== Rattus norvegicus Gemin8 (Gem (Nuclear organelle) associated protein 8) ==

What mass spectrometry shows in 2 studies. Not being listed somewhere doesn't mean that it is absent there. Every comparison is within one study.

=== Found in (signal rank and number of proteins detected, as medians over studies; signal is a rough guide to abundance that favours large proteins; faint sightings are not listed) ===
heart primordium  rank 3500 of 7200 (1 study)
primitive heart tube  rank 3900 of 7100 (1 study)

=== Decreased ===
membrane-enriched fraction of rat L6 myoblast cell line differentiated into myotubes; 3 days of differentiation vs undifferentiated myoblasts: 1.5× (n=3)
membrane-enriched fraction of rat L6 myoblast cell line differentiated into myotubes; 7-day myotubes vs undifferentiated myoblasts: 1.9× (n=3)